Lanthanum supplementation and the proteome of Methylobacterium extorquens PA1 on methanol

Methylobacterium extorquens PA1 has two methanol dehydrogenases. MxaFI needs calcium, while XoxF needs a rare-earth element such as lanthanum (La3+) in its active site. Cells were grown on methanol in a defined minimal medium with or without added lanthanum to see which proteins respond to the metal.

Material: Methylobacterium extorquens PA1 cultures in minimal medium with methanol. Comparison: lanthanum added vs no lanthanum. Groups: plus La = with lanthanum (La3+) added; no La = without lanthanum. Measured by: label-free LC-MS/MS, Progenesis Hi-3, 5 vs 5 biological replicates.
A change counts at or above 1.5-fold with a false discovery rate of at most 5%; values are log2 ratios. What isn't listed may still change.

Of 2090 proteins compared, 39 were higher and 47 lower in “plus La” than in “no La”.

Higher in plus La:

| gene or accession | name | log2 fold change | same direction in |
| --- | --- | --- | --- |
| WP_003597618.1 | ABC transporter substrate-binding protein | +4.8 | 5/5 |
| lanM | Lanmodulin | +4.7 | 5/5 |
| xoxF1 | Lanthanide-dependent methanol dehydrogenase | +4.6 | 5/5 |
| WP_015950686.1 | c-type cytochrome, methanol metabolism-related | +4.1 | 5/5 |
| WP_012253192.1 | hypothetical protein | +3.9 | 5/5 |
| WP_003597623.1 | ABC transporter substrate-binding protein | +3.8 | 5/5 |
| WP_003599882.1 | phosphoenolpyruvate carboxykinase | +2.5 | 5/5 |
| WP_012252823.1 | hypothetical protein | +2.3 | 5/5 |
| WP_012253398.1 | hypothetical protein | +2.2 | 5/5 |
| exaF | Lanthanide-dependent ethanol dehydrogenase | +1.7 | 5/5 |
| WP_003597654.1 | hypothetical protein | +1.7 | 5/5 |
| WP_042508706.1 | hypothetical protein | +1.6 | 5/5 |
| WP_012254395.1 | adenylate cyclase | +1.5 | 5/5 |
| WP_003605735.1 |  | +1.4 | 5/5 |
| WP_012252105.1 | 3-isopropylmalate dehydratase small subunit | +1.2 | 5/5 |
| WP_015950690.1 | hypothetical protein | +1.2 | 5/5 |
| WP_012251964.1 | chemotaxis sensory transducer | +1.1 | 5/5 |
| WP_042508798.1 | ABC transporter substrate-binding protein | +1.1 | 5/5 |
| WP_012253478.1 | molybdopterin oxidoreductase | +1.1 | 5/5 |
| WP_012251938.1 | blue-light sensor BLUF | +1.1 | 5/5 |
| WP_003601795.1 | hypothetical protein | +1.0 | 5/5 |
| WP_012252708.1 | glutathione-dependent formaldehyde dehydrogenase | +0.9 | 5/5 |
| WP_012253402.1 | 2-phenylethanol ABC transporter ATP-binding protein | +0.9 | 5/5 |
| WP_012252183.1 | molybdopterin-guanine dinucleotide biosynthesis protein A | +0.9 | 5/5 |
| WP_012252693.1 | RNA polymerase factor sigma-32 | +0.9 | 5/5 |
| WP_012253376.1 | hypothetical protein | +0.9 | 5/5 |
| WP_003600520.1 | type I glutamate--ammonia ligase | +0.9 | 5/5 |
| WP_012252097.1 | pyridoxamine 5'-phosphate oxidase | +0.8 | 5/5 |
| WP_012253626.1 | desulfoferrodoxin | +0.8 | 5/5 |
| WP_003601801.1 | hypothetical protein | +0.8 | 5/5 |
| WP_012254345.1 | hypothetical protein | +0.7 | 5/5 |
| WP_003602920.1 | hypothetical protein | +0.7 | 5/5 |
| WP_042509166.1 | hypothetical protein | +0.7 | 5/5 |
| WP_012255500.1 | formate dehydrogenase subunit beta | +0.7 | 5/5 |
| WP_012254968.1 | hypothetical protein | +0.7 | 5/5 |
| WP_012253400.1 | hypothetical protein | +0.6 | 5/5 |
| WP_012252843.1 | hypothetical protein | +0.6 | 5/5 |
| WP_003605051.1 | formate dehydrogenase | +0.6 | 5/5 |
| WP_003600022.1 | DNA-binding response regulator | +0.6 | 5/5 |

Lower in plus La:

| gene or accession | protein name | organism | log2 fold change | same direction in |
| --- | --- | --- | --- | --- |
| WP_012255284.1 | hypothetical protein |  | -5.2 | 5/5 |
| moxI | Methanol dehydrogenase [cytochrome c] subunit 2 | Methylorubrum extorquens | -4.5 | 5/5 |
| moxF | Methanol dehydrogenase [cytochrome c] subunit 1 | Methylorubrum extorquens | -4.3 | 5/5 |
| WP_012255283.1 | MxaA protein |  | -4.0 | 5/5 |
| WP_012255287.1 | methanol oxidation system protein MoxJ |  | -4.0 | 5/5 |
| WP_012255279.1 | MxaD protein |  | -3.7 | 5/5 |
| WP_012255278.1 | hypothetical protein |  | -3.6 | 5/5 |
| WP_015952336.1 | cytochrome c-L |  | -3.6 | 5/5 |
| WP_003607310.1 | DNA-binding response regulator |  | -3.5 | 5/5 |
| WP_012255281.1 | hypothetical protein |  | -3.5 | 5/5 |
| WP_012255282.1 | VWA domain-containing protein |  | -3.5 | 5/5 |
| WP_012253724.1 | hypothetical protein |  | -3.1 | 5/5 |
| WP_012255285.1 |  |  | -3.1 | 5/5 |
| WP_012255280.1 | VWA domain-containing protein |  | -3.0 | 5/5 |
| WP_012255572.1 | sulfite reductase |  | -2.9 | 5/5 |
| WP_012253125.1 | hypothetical protein |  | -2.2 | 5/5 |
| WP_012255277.1 | hypothetical protein |  | -2.0 | 5/5 |
| WP_003601348.1 | hypothetical protein |  | -1.8 | 5/5 |
| WP_012255575.1 | twin-arginine translocation pathway signal |  | -1.7 | 5/5 |
| WP_012253124.1 |  |  | -1.7 | 5/5 |
| WP_012253123.1 | VWA domain-containing protein |  | -1.6 | 5/5 |
| WP_003597598.1 | DNA-binding response regulator |  | -1.6 | 5/5 |
| WP_012253381.1 | two-component sensor histidine kinase |  | -1.5 | 5/5 |
| WP_012252215.1 | hypothetical protein |  | -1.3 | 5/5 |
| WP_012253597.1 | ammonia channel protein |  | -1.3 | 5/5 |
| WP_042509042.1 | ferredoxin--nitrite reductase |  | -1.2 | 5/5 |
| WP_012255743.1 | serine peptidase | Methylobacterium extorquens | -1.2 | 5/5 |
| WP_042508644.1 | oxidoreductase |  | -1.2 | 5/5 |
| WP_015822123.1 | malate:quinone oxidoreductase |  | -1.2 | 5/5 |
| WP_012254082.1 | membrane protein |  | -1.2 | 5/5 |
| WP_003601878.1 | heat-shock protein IbpA |  | -1.1 | 5/5 |
| WP_042508662.1 | hypothetical protein |  | -1.1 | 5/5 |
| WP_003597994.1 | alkene reductase |  | -1.0 | 5/5 |
| WP_004447263.1 | nitrogen regulatory protein P-II 1 |  | -0.9 | 5/5 |
| WP_012254021.1 | chemotaxis sensory transducer |  | -0.9 | 5/5 |
| WP_004446854.1 | transporter |  | -0.8 | 5/5 |
| WP_012252608.1 | hypothetical protein |  | -0.8 | 5/5 |
| WP_012252988.1 | nitrogen fixation regulation protein fixK |  | -0.7 | 5/5 |
| WP_012255691.1 | hypothetical protein |  | -0.7 | 5/5 |
| WP_012254180.1 | RND transporter MFP subunit |  | -0.7 | 5/5 |
| WP_003597508.1 | 50S ribosomal protein L11 |  | -0.7 | 5/5 |
| WP_003600521.1 | glutamine synthetase |  | -0.7 | 5/5 |
| WP_012253378.1 | bifunctional pyrroloquinoline quinone biosynthesis protein C/D |  | -0.7 | 5/5 |
| WP_042508912.1 | hypothetical protein |  | -0.7 | 5/5 |
| WP_003601299.1 | protein-export membrane protein SecF |  | -0.6 | 5/5 |
| WP_012255617.1 | beta-ketoacyl-ACP synthase II |  | -0.6 | 5/5 |
| WP_041358837.1 | DNA-binding response regulator |  | -0.6 | 5/5 |

The metal switches how methanol is oxidized. The lanthanide-dependent methanol dehydrogenase XoxF1, the lanthanide-dependent ethanol dehydrogenase ExaF and the lanthanide-binding protein lanmodulin rise strongly. Proteins of the mxa gene cluster fall, including both subunits of the calcium-dependent enzyme, MoxJ, MxaA, MxaD, cytochrome c-L and several neighbouring uncharacterized proteins. Two ABC-transporter substrate-binding proteins are among the most strongly induced, in keeping with dedicated uptake of the metal.